**Cuticular protein 49Ag (Cpr49Ag), Drosophila melanogaster [A1Z8Z3]**

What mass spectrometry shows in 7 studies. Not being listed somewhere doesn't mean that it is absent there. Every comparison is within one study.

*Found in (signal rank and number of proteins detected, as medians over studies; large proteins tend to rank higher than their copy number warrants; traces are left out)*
head: rank 210 of 5300 (3 studies, 170 to 280)
prepupa: rank 830 of 6900 (1 study)
larva: rank 1400 of 5100 (2 studies, 970 to 1700)
midgut: rank 1100 of 2400 (1 study)
whole body: rank 1800 of 3100 (1 study)

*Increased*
POLγ exonuclease-deficient mtDNA mutator vs tamas wild-type control, in whole third instar Drosophila melanogaster larvae: 1.6× (n=4)

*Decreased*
+2 h RPF vs 0 h RPF, in midguts of w1118 Drosophila melanogaster animals: 6.1× (n=4)